# GDSL esterase/lipase APG (A0A3Q7FVV5), Solanum lycopersicum

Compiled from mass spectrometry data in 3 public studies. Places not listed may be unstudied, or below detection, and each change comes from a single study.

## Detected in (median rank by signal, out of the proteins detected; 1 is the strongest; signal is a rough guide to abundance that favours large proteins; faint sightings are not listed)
stamen [#370 of 2100 (1 study)]
leaf [#960 of 2100 (1 study)]

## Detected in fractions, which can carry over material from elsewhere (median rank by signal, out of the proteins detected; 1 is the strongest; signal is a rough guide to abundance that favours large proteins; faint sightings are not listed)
phloem exudate [#340 of 1900 (1 study)]